## YWHAZ, 14-3-3 domain-containing protein in Felis catus

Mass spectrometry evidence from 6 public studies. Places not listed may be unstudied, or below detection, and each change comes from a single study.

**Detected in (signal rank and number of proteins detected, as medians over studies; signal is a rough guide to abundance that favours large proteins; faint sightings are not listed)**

oocytes  #83 of 3200 (1 study)
brain  #210 of 1300 (1 study)
blood serum  #320 of 1600 (1 study)
heart  #190 of 530 (1 study)
renal cortex  #420 of 2600 (1 study)
renal medulla  #630 of 2400 (1 study)
connective tissue  #690 of 1800 (1 study)